== POMP Proteasome maturation protein, Bos taurus ==

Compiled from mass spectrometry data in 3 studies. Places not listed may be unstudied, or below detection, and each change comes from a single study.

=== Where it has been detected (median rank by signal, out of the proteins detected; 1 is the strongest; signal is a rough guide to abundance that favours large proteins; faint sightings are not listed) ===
  testis: rank 1600 of 4400 (1 study)
  granulosa cells: rank 2400 of 4100 (1 study)

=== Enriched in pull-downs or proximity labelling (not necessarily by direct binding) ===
  immunoprecipitates from bovine testis; MCP21 (anti-alpha2) pull-down vs OX8 control antibody pull-down: 380x (n=4)
  immunoprecipitates from bovine testis; anti-alpha4s pull-down vs OX8 control antibody pull-down: 43x (n=4)